**Rattus norvegicus Cobll1 (Cordon-bleu WH2 repeat protein-like 1)**

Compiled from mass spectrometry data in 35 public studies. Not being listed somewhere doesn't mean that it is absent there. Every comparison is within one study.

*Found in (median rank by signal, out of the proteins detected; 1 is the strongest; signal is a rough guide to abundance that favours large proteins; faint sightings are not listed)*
* RCS cells [#670 of 3400 (1 study)]
* kidney [#1100 of 7300 (3 studies, 1100 to 2000)]
* right atrium [#1100 of 5700 (1 study)]
* left atrium [#1200 of 5600 (1 study)]
* urine [#750 of 1900 (1 study)]
* prostate [#1100 of 3900 (1 study)]
* submandibular gland [#1300 of 4700 (1 study)]
* left ventricle [#1400 of 5400 (1 study)]
* liver [#1300 of 3700 (7 studies, 610 to 2300)]
* right ventricle [#1600 of 5300 (1 study)]
* lung [#2000 of 7600 (2 studies, 1900 to 2100)]
* heart [#1700 of 4300 (6 studies, 410 to 2800)]
* kidney tubules [#2500 of 5900 (1 study)]
* PC12 cells [#2100 of 3700 (2 studies)]
* cardiomyocytes [#2700 of 5500 (1 study)]
* heart left ventricle [#2100 of 3400 (3 studies, 1600 to 2100)]
* cultured neuronal cells [#2900 of 6300 (1 study)]
* testis [#3000 of 5600 (1 study)]
* heart primordium [#3500 of 7200 (1 study)]
* R28 cells [#2800 of 4200 (1 study)]
* neurointermediate lobe of pituitary [#4100 of 7800 (1 study)]
* primitive heart tube [#4000 of 7100 (1 study)]
* INS-1E cells [#5000 of 10000 (1 study)]
* hippocampus [#5000 of 8500 (2 studies, 4900 to 5100)]
* spinal cord [#4700 of 7100 (1 study)]

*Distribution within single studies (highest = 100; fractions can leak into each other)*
* kidney 100, lung 40, testis 22
* fractions of INS-1E cells: cytoplasm 100, whole 31, membranes 13, nucleus 4

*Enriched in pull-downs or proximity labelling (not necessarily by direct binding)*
* anti-AKAP2 immunoprecipitations from primary rat cardiac fibroblasts; AKAP2 immunoprecipitation vs control IgG: quantified only in AKAP2 IP (n=3)

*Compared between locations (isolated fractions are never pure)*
* Rattus norvegicus INS-1E cells; cytoplasm vs total lysate: 2.4-fold higher (n=3)
* Rattus norvegicus INS-1E cells; membrane fraction vs total lysate: 2.9-fold lower (n=3)
* Rattus norvegicus INS-1E cells; nucleus vs total lysate: 7.5-fold lower (n=3)
* Rattus norvegicus; tubules vs glomeruli, after ex vivo perifusion: 4.4-fold higher (n=3)
* Rattus norvegicus; lung vs kidney: 2.7-fold lower (n=4)
* heart tissue of rats; right atrium vs right ventricle: 1.7-fold higher (n=3)
* Rattus norvegicus; testis vs kidney: 4.5-fold lower (n=4)